# Bos taurus MPP2 Uncharacterized protein

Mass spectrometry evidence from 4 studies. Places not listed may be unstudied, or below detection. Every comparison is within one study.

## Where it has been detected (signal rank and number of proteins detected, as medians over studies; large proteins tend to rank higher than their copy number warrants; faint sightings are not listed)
• arcuate nucleus	#1000 of 4300 (1 study)
• vitreous humor	#680 of 1200 (1 study)
• anterior pituitary	#1400 of 3800 (1 study)

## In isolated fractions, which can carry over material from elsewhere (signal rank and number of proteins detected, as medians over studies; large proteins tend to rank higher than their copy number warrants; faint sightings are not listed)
• vitreous humor, extracellular vesicles	#220 of 970 (1 study)
• rod outer segments, membranes	#650 of 2900 (1 study)